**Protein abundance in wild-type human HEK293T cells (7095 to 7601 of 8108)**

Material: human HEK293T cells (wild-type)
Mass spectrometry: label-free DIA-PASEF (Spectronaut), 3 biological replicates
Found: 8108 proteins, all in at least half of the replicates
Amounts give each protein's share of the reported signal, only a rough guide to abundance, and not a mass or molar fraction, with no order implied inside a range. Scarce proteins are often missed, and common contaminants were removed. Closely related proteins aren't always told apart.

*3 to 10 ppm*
gene name	description
A0A7D5Y1P9	E1A binding protein p300
A8K5V0	cDNA FLJ76851, highly similar to Homo sapiens pre-B-cell leukemia transcription factor 1 (PBX1), mRNA
A8K6Q8	Transferrin receptor protein 1
AADAT	Kynurenine/alpha-aminoadipate aminotransferase, mitochondrial
ABCD4	Lysosomal cobalamin transporter ABCD4
ABHD17A	Alpha/beta hydrolase domain-containing protein 17A
ABHD18	Protein ABHD18
ABHD3	Phospholipase ABHD3
ABHD5	1-acylglycerol-3-phosphate O-acyltransferase ABHD5
ACSL6	Long-chain-fatty-acid--CoA ligase 6
ACVR2A	Activin receptor type-2A
ACYP2	Acylphosphatase-2
ADAM22	Disintegrin and metalloproteinase domain-containing protein 22
ADCY3	Adenylate cyclase type 3
ADCY6	Adenylate cyclase type 6
AGPAT2	1-acyl-sn-glycerol-3-phosphate acyltransferase beta
AJUBA	LIM domain-containing protein ajuba
AKAP5	A-kinase anchor protein 5
AMER1	APC membrane recruitment protein 1
ANKS6	Ankyrin repeat and SAM domain-containing protein 6
ANTXR1	Anthrax toxin receptor 1
AP1S3	Adaptor related protein complex 1 subunit sigma 3
APBB2	Amyloid beta precursor protein binding family B member 2
APLP2	Amyloid beta precursor like protein 2
ARHGAP10	Rho GTPase-activating protein 10
ARHGAP11A	Rho GTPase-activating protein 11A
ARHGAP32	Rho GTPase-activating protein 32
ARHGAP44	Rho GTPase-activating protein 44
ARHGEF39	Rho guanine nucleotide exchange factor 39
ARL16	ADP ribosylation factor like GTPase 16
ASAH1	N-acylsphingosine amidohydrolase 1
ASAP2	Arf-GAP with SH3 domain, ANK repeat and PH domain-containing protein 2
ATP11A	Phospholipid-transporting ATPase IH
ATP8B2	Phospholipid-transporting ATPase ID
ATXN7	Ataxin-7
ATXN7L3	Ataxin-7-like protein 3
B0AZU0	cDNA, FLJ79530, highly similar to Homo sapiens O-acyltransferase (membrane bound) domain containing 2 (OACT2), mRNA
B3KMK7	cDNA FLJ11291 fis, clone PLACE1009659, highly similar to Nck-associated protein 1
B4DIU3	protein-arginine deiminase
B4DWY3	cDNA FLJ56165, highly similar to RNA exonuclease 1 homolog
B7Z6I3	DNA ligase
B9D1	B9 domain-containing protein 1
BBC3	Bcl-2-binding component 3, isoforms 1/2
BBS4	BBSome complex member BBS4
BDP1	Transcription factor TFIIIB component B'' homolog
BLTP2	Bridge-like lipid transfer protein family member 2
BRF2	Transcription factor IIIB 50 kDa subunit
BRI3BP	BRI3-binding protein
C14orf119	Uncharacterized protein C14orf119
C1orf159	Uncharacterized protein C1orf159
C1orf21	Uncharacterized protein C1orf21
CABLES1	CDK5 and ABL1 enzyme substrate 1
CADM4	Cell adhesion molecule 4
CARD8	Caspase recruitment domain-containing protein 8
CASTOR1	Cytosolic arginine sensor for mTORC1 subunit 1
CAV1	Caveolin-1
CAVIN1	Caveolae-associated protein 1
CBY1	Protein chibby homolog 1
CCDC102A	Coiled-coil domain-containing protein 102A
CCDC142	Coiled-coil domain-containing protein 142
CCDC71	Coiled-coil domain-containing protein 71
CCDC82	Coiled-coil domain-containing protein 82
CCDC88C	Protein Daple
CCNDBP1	Cyclin-D1-binding protein 1
CD58	Lymphocyte function-associated antigen 3
CDC6	Cell division control protein 6 homolog
CDCA3	Cell division cycle-associated protein 3
CDIN1	CDAN1-interacting nuclease 1
CDK17	Cyclin-dependent kinase 17
CDKN1A	Cyclin-dependent kinase inhibitor 1
CELSR2	Cadherin EGF LAG seven-pass G-type receptor 2
CEP70	Centrosomal protein of 70 kDa
CEP76	Centrosomal protein of 76 kDa
CEP83	Centrosomal protein of 83 kDa
CERS1	Ceramide synthase 1
CFAP418	Cilia- and flagella-associated protein 418
CGNL1	Cingulin-like protein 1
CIR1	Corepressor interacting with RBPJ 1
CLCN7	H(+)/Cl(-) exchange transporter 7
CLSTN1	Calsyntenin-1
CNTROB	Centrobin
COQ2	4-hydroxybenzoate polyprenyltransferase, mitochondrial
CRACR2A	EF-hand calcium-binding domain-containing protein 4B
CRAMP1	Protein cramped-like
CRELD1	Protein disulfide isomerase CRELD1
CTAGE5	CTAGE5 protein
CTF1	Cardiotrophin-1
CTSZ	cathepsin X
DAB2	Disabled homolog 2
DCAF17	DDB1- and CUL4-associated factor 17
DCTD	Deoxycytidylate deaminase
DDX60	Probable ATP-dependent RNA helicase DDX60
DEF8	Differentially expressed in FDCP 8 homolog
DENND2B	DENN domain-containing protein 2B
DEPDC1	DEP domain-containing protein 1A
DET1	DET1 homolog
DGKQ	Diacylglycerol kinase theta
DHRS1	Dehydrogenase/reductase SDR family member 1
DHRS2	Dehydrogenase/reductase SDR family member 2, mitochondrial
DHRS3	Short-chain dehydrogenase/reductase 3
DHX32	Putative pre-mRNA-splicing factor ATP-dependent RNA helicase DHX32
DIPK2A	Divergent protein kinase domain 2A
DKFZp686M0430	Uncharacterized protein DKFZp686M0430
DKFZp761O1618	Uncharacterized protein DKFZp761O1618
DNAJC12	DnaJ homolog subfamily C member 12
DNAL4	Dynein axonemal light chain 4
DOP1B	Protein DOP1B
DTD2	D-aminoacyl-tRNA deacylase 2
DTWD1	tRNA-uridine aminocarboxypropyltransferase 1
DTWD2	tRNA-uridine aminocarboxypropyltransferase 2
DTX2	Probable E3 ubiquitin-protein ligase DTX2
DUS4L-BCAP29	DUS4L-BCAP29 readthrough
DVL1	Segment polarity protein dishevelled homolog DVL-1
DVL3	Segment polarity protein dishevelled homolog DVL-3
E2F8	Transcription factor E2F8
EAF1	ELL-associated factor 1
EBP	3-beta-hydroxysteroid-Delta(8),Delta(7)-isomerase
EEF1AKMT2	EEF1A lysine methyltransferase 2
EEF1AKMT4	EEF1A lysine methyltransferase 4
EFNB3	Ephrin-B3
ENDOD1	Endonuclease domain-containing 1 protein
ENDOG	Endonuclease G, mitochondrial
ENDOV	Endonuclease V
ENKD1	Enkurin domain-containing protein 1
EPHA3	Ephrin type-A receptor 3
ERG28	Ergosterol biosynthetic protein 28 homolog
ERGIC2	Endoplasmic reticulum-Golgi intermediate compartment protein 2
ESPNL	Espin-like protein
ESRP2	Epithelial splicing regulatory protein 2
ESRRA	Steroid hormone receptor ERR1
ETAA1	Ewing's tumor-associated antigen 1
EURL	Protein EURL homolog
EVL	Ena/VASP-like protein
FAAP20	Fanconi anemia core complex-associated protein 20
FABP6	Gastrotropin
FAHD2B	Oxaloacetate tautomerase FAHD2B, mitochondrial
FAM110B	Protein FAM110B
FAM117A	Protein FAM117A
FAM118A	Protein FAM118A
FAM13A	Protein FAM13A
FAM151B	Protein FAM151B
FAM161A	Protein FAM161A
FAM20B	Glycosaminoglycan xylosylkinase
FAM210A	Protein FAM210A
FAM219A	Protein FAM219A
FAM8A1	Protein FAM8A1
FAN1	Fanconi-associated nuclease 1
FANCE	Fanconi anemia group E protein
FAR2	Fatty acyl-CoA reductase 2
FBRSL1	Fibrosin-1-like protein
FBXO31	F-box only protein 31
FBXO38	F-box only protein 38
FGD4	FYVE, RhoGEF and PH domain containing 4
FGFR1	Fibroblast growth factor receptor 1
FGFR2-BICC1	receptor protein-tyrosine kinase
FHIP1A	FHF complex subunit HOOK-interacting protein 1A
FOXD3	Forkhead box protein D3
FOXJ2	Forkhead box protein J2
FOXJ3	Forkhead box protein J3
FOXM1	Forkhead box protein M1
FREM2	FRAS1-related extracellular matrix protein 2
FRMD6	FERM domain-containing protein 6
FRS2	Fibroblast growth factor receptor substrate 2
FSTL1	Follistatin-related protein 1
FZD6	Frizzled-6
GATA4	Transcription factor GATA-4
GATAD1	GATA zinc finger domain-containing protein 1
GET1	Guided entry of tail-anchored proteins factor 1
GFOD1	Glucose-fructose oxidoreductase domain-containing protein 1
GGCX	Vitamin K-dependent gamma-carboxylase
GGT7	Glutathione hydrolase 7
GHDC	GH3 domain-containing protein
GJC1	Gap junction gamma-1 protein
GLB1L2	Beta-galactosidase-1-like protein 2
GNB5	Guanine nucleotide-binding protein subunit beta-5
GPAM	Glycerol-3-phosphate acyltransferase 1, mitochondrial
GPBP1	Vasculin
GPC3	Glypican-3
GPM6A	Neuronal membrane glycoprotein M6-a
GPR107	Protein GPR107
GPS2	G protein pathway suppressor 2
GRAMD4	GRAM domain-containing protein 4
GREB1	Protein GREB1
GTDC1	tRNA-queuosine alpha-mannosyltransferase
GTF2IRD1	General transcription factor II-I repeat domain-containing protein 1
GTF3A	Transcription factor IIIA
GUCY1B1	Guanylate cyclase soluble subunit beta-1
GULP1	PTB domain-containing engulfment adapter protein 1
GZF1	GDNF-inducible zinc finger protein 1
H2BC26	Histone H2B type 3-B
HCFC2	Host cell factor 2
HDAC7	Histone deacetylase 7
HECW2	E3 ubiquitin-protein ligase HECW2
HELQ	Helicase POLQ-like
HERC3	Probable E3 ubiquitin-protein ligase HERC3
HEY1	Hairy/enhancer-of-split related with YRPW motif protein 1
HMGN3	High mobility group nucleosome-binding domain-containing protein 3
HMGXB3	HMG domain-containing protein 3
HMOX1	Heme oxygenase 1
HOMER3	Homer protein homolog 3
HOXA11	Homeobox A11
HRMT1L2	Protein arginine methyltransferase 1 isoform 4
HS2ST1	Heparan sulfate 2-O-sulfotransferase 1
HS6ST2	Heparan-sulfate 6-O-sulfotransferase 2
HYAL2	Hyaluronidase-2
HYCC2	Hyccin 2
ICA1L	Islet cell autoantigen 1-like protein
ICE1	Little elongation complex subunit 1
ICOSLG	ICOS ligand
INTU	Protein inturned
IQCJ-SCHIP1/SCHIP1	IQCJ-SCHIP1 readthrough transcript protein
IQSEC2	IQ motif and SEC7 domain-containing protein 2
ITGA3	Integrin alpha-3
ITM2C	Integral membrane protein 2C
ITPKA	Inositol-trisphosphate 3-kinase A
KATNBL1	KATNB1-like protein 1
KDM5A	Lysine-specific demethylase 5A
KIAA0232	Uncharacterized protein KIAA0232
KIAA0513	Uncharacterized protein KIAA0513
KIAA0930	Uncharacterized protein KIAA0930
KIAA2013	Uncharacterized protein KIAA2013
KICS2	KICSTOR subunit 2
KLHDC3	Kelch domain-containing protein 3
KLHDC8B	Kelch domain-containing protein 8B
KLHL15	Kelch-like protein 15
KLHL8	Kelch-like protein 8
LCORL	Ligand-dependent nuclear receptor corepressor-like protein
LDLR	Low-density lipoprotein receptor
LEKR1	Leucine, glutamate and lysine rich 1
LIAS	Lipoyl synthase, mitochondrial
LIG4	DNA ligase 4
LIMK1	LIM domain kinase 1
LINS1	Protein Lines homolog 1
LIPT1	Lipoyl amidotransferase LIPT1, mitochondrial
LMBRD1	Lysosomal cobalamin transport escort protein LMBD1
LMCD1	LIM and cysteine-rich domains protein 1
LNX2	Ligand of Numb protein X 2
LONRF2	LON peptidase N-terminal domain and RING finger protein 2
LPCAT4	Lysophospholipid acyltransferase LPCAT4
LRP2	Low-density lipoprotein receptor-related protein 2
LRRC8D	Volume-regulated anion channel subunit LRRC8D
MAN2A1	Alpha-mannosidase 2
MANEA	Glycoprotein endo-alpha-1,2-mannosidase
MAP3K1	Mitogen-activated protein kinase kinase kinase 1
MAP3K15	Mitogen-activated protein kinase kinase kinase 15
MAST2	Microtubule-associated serine/threonine-protein kinase 2
MBLAC1	Metallo-beta-lactamase domain-containing protein 1
MCC	Colorectal mutant cancer protein
MDM2	MDM2 protein
METTL9	Protein-L-histidine N-pros-methyltransferase
MGAT1	Alpha-1,3-mannosyl-glycoprotein 2-beta-N-acetylglucosaminyltransferase
MKS1	Tectonic-like complex member MKS1
MLLT6	Protein AF-17
MMGT1	ER membrane protein complex subunit 5
MPLKIP	M-phase-specific PLK1-interacting protein
MROH1	Maestro heat-like repeat-containing protein family member 1
MSANTD7	Myb/SANT-like DNA-binding domain-containing protein 7
MSL2	E3 ubiquitin-protein ligase MSL2
MSRA	Mitochondrial peptide methionine sulfoxide reductase
MSRB3	Methionine-R-sulfoxide reductase B3
MST162	ATP-dependent RNA helicase
MTARC2	Mitochondrial amidoxime reducing component 2
MTERF1	Transcription termination factor 1, mitochondrial
MTERF2	Transcription termination factor 2, mitochondrial
MTHFSD	Methenyltetrahydrofolate synthase domain-containing protein
MTRF1	Peptide chain release factor 1, mitochondrial
MTSS2	Protein MTSS 2
MYC	Myc proto-oncogene protein
MYD88	Myeloid differentiation primary response protein MyD88
MYORG	Myogenesis-regulating glycosidase
NAGA	Alpha-N-acetylgalactosaminidase
NCKAP5L	Nck-associated protein 5-like
NDFIP2	Nedd4 family interacting protein 2
NDUFB7	NADH dehydrogenase [ubiquinone] 1 beta subcomplex subunit 7
NDUFV3	NADH dehydrogenase [ubiquinone] flavoprotein 3, mitochondrial
NEMP1	Nuclear envelope integral membrane protein 1
NFIX	Nuclear factor 1 X-type
NOL3	Nucleolar protein 3
NOL4L	Nucleolar protein 4 like
NOTCH1	Neurogenic locus notch homolog protein 1
NOTCH3	Neurogenic locus notch homolog protein 3
NPAT	Protein NPAT
NPHP4	Nephrocystin-4
NPL	N-acetylneuraminate lyase
NPRL2	GATOR1 complex protein NPRL2
NR2F1	COUP transcription factor 1
NR2F6	Nuclear receptor subfamily 2 group F member 6
NRBP2	Nuclear receptor-binding protein 2
NRN1	Neuritin
NRP2	Neuropilin-2
NT5C1A	Cytosolic 5'-nucleotidase 1A
NUDT14	Uridine diphosphate glucose pyrophosphatase NUDT14
NUFIP1	FMR1-interacting protein NUFIP1
NYNRIN	Protein NYNRIN
OGFOD3	2-oxoglutarate and iron-dependent oxygenase domain-containing protein 3
OGG1	N-glycosylase/DNA lyase
ORC1	Origin recognition complex subunit 1
PCBD1	Pterin-4-alpha-carbinolamine dehydratase
PCBD2	Pterin-4-alpha-carbinolamine dehydratase 2
PCDH10	Protocadherin-10
PCDH9	Protocadherin-9
PDE4D	3',5'-cyclic-AMP phosphodiesterase 4D
PDE8A	High affinity cAMP-specific and IBMX-insensitive 3',5'-cyclic phosphodiesterase 8A
PEX10	Peroxisome biogenesis factor 10
PEX7	Peroxisomal targeting signal 2 receptor
PHETA1	Sesquipedalian-1
PHF20	PHD finger protein 20
PHLPP2	PH domain leucine-rich repeat-containing protein phosphatase 2
PIK3C2B	Phosphatidylinositol 4-phosphate 3-kinase C2 domain-containing subunit beta
PITPNC1	Cytoplasmic phosphatidylinositol transfer protein 1
PLCB1	1-phosphatidylinositol 4,5-bisphosphate phosphodiesterase beta-1
PLCH1	1-phosphatidylinositol 4,5-bisphosphate phosphodiesterase eta-1
PLD1	Phospholipase D1
PLD6	Mitochondrial cardiolipin hydrolase
PLEKHA6	Pleckstrin homology domain-containing family A member 6
PLEKHG2	Pleckstrin homology domain-containing family G member 2
PLK4	Serine/threonine-protein kinase PLK4
PLXNA2	Plexin-A2
PLXNA3	Plexin-A3
PLXNB1	Plexin-B1
POC1A	POC1 centriolar protein homolog A
POLH	DNA polymerase eta
POLR1H	DNA-directed RNA polymerase I subunit RPA12
PPP1R1A	Protein phosphatase 1 regulatory subunit 1A
PPP1R37	Protein phosphatase 1 regulatory subunit 37
PPP2R3B	Serine/threonine-protein phosphatase 2A regulatory subunit B'' subunit beta
PPTC7	Protein phosphatase PTC7 homolog
PRKCE	Protein kinase C epsilon type
PRKCH	Protein kinase C eta type
PRKCQ	Protein kinase C theta type
PRKG1	cGMP-dependent protein kinase 1
PRMT6	Protein arginine N-methyltransferase 6
PRNP	Major prion protein
PROSER2	Proline and serine-rich protein 2
PRR11	Proline-rich protein 11
PRR36	Proline-rich protein 36
PTPRU	Receptor-type tyrosine-protein phosphatase U
PVR	Poliovirus receptor
Q9HC39	Gem-associated protein 4
RAB32	Ras-related protein Rab-32
RANBP17	Ran-binding protein 17
RAP1A	Ras-related protein Rap-1A
RAP1GAP2	RAP1 GTPase activating protein 2
RASSF7	Ras association domain-containing protein 7
RBBP8	DNA endonuclease RBBP8
RCBTB1	RCC1 and BTB domain-containing protein 1
REEP2	Receptor expression-enhancing protein 2
RESF1	Retroelement silencing factor 1
RFESD	Rieske domain-containing protein
RFFL	E3 ubiquitin-protein ligase rififylin
RFWD3	E3 ubiquitin-protein ligase RFWD3
RFX7	DNA-binding protein RFX7
RHBDF2	Inactive rhomboid protein 2
RHOBTB3	Rho-related BTB domain-containing protein 3
RIC1	Guanine nucleotide exchange factor subunit RIC1
RIT1	GTP-binding protein Rit1
RNF135	E3 ubiquitin-protein ligase RNF135
RNF146	E3 ubiquitin-protein ligase RNF146
RNF170	E3 ubiquitin-protein ligase RNF170
RNF5	E3 ubiquitin-protein ligase RNF5
RREB1	Ras-responsive element-binding protein 1
RTKN2	Rhotekin-2
RTN1	Reticulon-1
RTN4RL2	Reticulon-4 receptor-like 2
RUBCN	Run domain Beclin-1-interacting and cysteine-rich domain-containing protein
RWDD3	RWD domain-containing protein 3
RXRA	Retinoic acid receptor RXR-alpha
S100A9	Protein S100-A9
SAPCD2	Suppressor APC domain-containing protein 2
SARDH	Sarcosine dehydrogenase, mitochondrial
SCLT1	Sodium channel and clathrin linker 1
SCMH1	Polycomb protein SCMH1
SDCCAG8	Serologically defined colon cancer antigen 8
SDF2	Stromal cell-derived factor 2
SDHAF3	Succinate dehydrogenase assembly factor 3, mitochondrial
SEC11C	SEC11 homolog C, signal peptidase complex subunit
SELENON	Selenoprotein N
SELENOS	Selenoprotein S
SERPINF1	Pigment epithelium-derived factor
SETD1B	Histone-lysine N-methyltransferase SETD1B
SH3BP5	SH3 domain-binding protein 5
SHROOM3	Protein Shroom3
SIPA1L2	Signal-induced proliferation-associated 1-like protein 2
SIPA1L3	Signal-induced proliferation-associated 1-like protein 3
SIRPA	Tyrosine-protein phosphatase non-receptor type substrate 1
SIVA1	Apoptosis regulatory protein Siva
SKI	Ski oncogene
SKIL	Ski-like protein
SLC27A3	Long-chain fatty acid transport protein 3
SLC35A4	SLC35A4 upstream open reading frame protein
SLC35B2	Adenosine 3'-phospho 5'-phosphosulfate transporter 1
SLC35G2	Solute carrier family 35 member G2
SLC38A3	Sodium-coupled neutral amino acid transporter 3
SLC5A3	Sodium/myo-inositol cotransporter
SLC7A2	Cationic amino acid transporter 2
SLC7A6	Y+L amino acid transporter 2
SLX4	Structure-specific endonuclease subunit SLX4
SMPDL3A	Cyclic GMP-AMP phosphodiesterase SMPDL3A
SNRK	SNF-related serine/threonine-protein kinase
SNRNP25	U11/U12 small nuclear ribonucleoprotein 25 kDa protein
SNRNP35	U11/U12 small nuclear ribonucleoprotein 35 kDa protein
SNX14	Sorting nexin 14
SNX29	Sorting nexin-29
SOS2	Son of sevenless homolog 2
SOWAHC	Ankyrin repeat domain-containing protein SOWAHC
SP3	Transcription factor Sp3
SPON1	Spondin-1
SPRYD3	SPRY domain-containing protein 3
SQLE	Squalene monooxygenase
SREK1IP1	Protein SREK1IP1
SSBP2	Single-stranded DNA-binding protein 2
STIL	STIL centriolar assembly protein
STN1	CST complex subunit STN1
STON2	Stonin-2
SULT2A1	Sulfotransferase 2A1
SUV39H1	Histone-lysine N-methyltransferase SUV39H1
TACC2	Transforming acidic coiled-coil-containing protein 2
TADA2A	Transcriptional adapter 2-alpha
TAF11	Transcription initiation factor TFIID subunit 11
TANGO2	Transport and Golgi organization protein 2 homolog
TAPT1	Transmembrane anterior posterior transformation protein 1 homolog
TBC1D16	TBC1 domain family member 16
TBC1D32	Protein broad-minded
TCEAL9	Transcription elongation factor A protein-like 9
TCF12	Transcription factor 12
TCF19	Transcription factor 19
TCF3	Transcription factor E2-alpha
TEAD4	Transcriptional enhancer factor TEF-3
TEN1	CST complex subunit TEN1
TFEB	Transcription factor EB
THBS1	Thrombospondin-1
TIFA	TRAF-interacting protein with FHA domain-containing protein A
TIMM22	Mitochondrial import inner membrane translocase subunit Tim22
TINF2	TERF1-interacting nuclear factor 2
TK2	Thymidine kinase 2, mitochondrial
TMCO4	Transmembrane and coiled-coil domain-containing protein 4
TMEM201	Transmembrane protein 201
TMEM222	Transmembrane protein 222
TMEM38B	Trimeric intracellular cation channel type B
TMEM41B	Transmembrane protein 41B
TMEM51	Transmembrane protein 51
TMEM97	Sigma intracellular receptor 2
TNRC18	Trinucleotide repeat-containing gene 18 protein
TP73	Tumor protein p73
TRAF4	TNF receptor-associated factor 4
TRAM1	Translocating chain-associated membrane protein 1
TRAPPC14	Trafficking protein particle complex subunit 14
TRERF1	Transcriptional-regulating factor 1
TRIM14	Tripartite motif-containing protein 14
TRIM36	E3 ubiquitin-protein ligase TRIM36
TRIM38	E3 ubiquitin-protein ligase TRIM38
TRIM6	Tripartite motif-containing protein 6
TRPM4	Transient receptor potential cation channel subfamily M member 4
TSTD2	Thiosulfate sulfurtransferase/rhodanese-like domain-containing protein 2
TTC3	E3 ubiquitin-protein ligase TTC3
TTC7A	Tetratricopeptide repeat protein 7A
TUB	Tubby protein homolog
UBE2B	Ubiquitin-conjugating enzyme E2 B
UBE2J1	Ubiquitin-conjugating enzyme E2 J1
UBE3B	Ubiquitin-protein ligase E3B
UBIAD1	UbiA prenyltransferase domain-containing protein 1
ULBP3	UL16-binding protein 3
ULK1	Serine/threonine-protein kinase ULK1
USP20	Ubiquitin carboxyl-terminal hydrolase 20
USP30	Ubiquitin carboxyl-terminal hydrolase 30
USP33	Ubiquitin carboxyl-terminal hydrolase 33
UTP14C	U3 small nucleolar RNA-associated protein 14 homolog C
UXS1	UDP-glucuronic acid decarboxylase 1
VANGL2	Vang-like protein 2
VASH1	Tubulinyl-Tyr carboxypeptidase 1
VCPKMT	Protein N-lysine methyltransferase METTL21D
VLDLR	Very low-density lipoprotein receptor
VNN1	Pantetheinase
VRK2	Serine/threonine-protein kinase VRK2
WASF3	Actin-binding protein WASF3
XRCC2	DNA repair protein XRCC2
YIPF3	Protein YIPF3
ZBTB11	Zinc finger and BTB domain-containing protein 11
ZBTB40	Zinc finger and BTB domain-containing protein 40
ZBTB8A	Zinc finger and BTB domain-containing protein 8A
ZC3H10	Zinc finger CCCH domain-containing protein 10
ZC3H6	Zinc finger CCCH domain-containing protein 6
ZCCHC7	Zinc finger CCHC domain-containing protein 7
ZFPM1	Zinc finger protein ZFPM1
ZFYVE27	Protrudin
ZG16B	Pancreatic adenocarcinoma up-regulated factor
ZIC2	Zinc finger protein ZIC 2
ZKSCAN3	Zinc finger protein with KRAB and SCAN domains 3
ZKSCAN4	Zinc finger protein with KRAB and SCAN domains 4
ZKSCAN8	Zinc finger protein with KRAB and SCAN domains 8
ZNF184	Zinc finger protein 184
ZNF185	Zinc finger protein 185
ZNF189	Zinc finger protein 189
ZNF292	Zinc finger protein 292
ZNF384	Zinc finger protein 384
ZNF385A	Zinc finger protein 385A
ZNF397	Zinc finger protein 397
ZNF446	Zinc finger protein 446
ZNF460	Zinc finger protein 460
ZNF48	Zinc finger protein 48
ZNF512B	Zinc finger protein 512B
ZNF521	Zinc finger protein 521
ZNF573	Zinc finger protein 573
ZNF691	Zinc finger protein 691
ZNF746	Zinc finger protein 746
ZSCAN5A	Zinc finger and SCAN domain-containing protein 5A
ZSWIM9	Uncharacterized protein ZSWIM9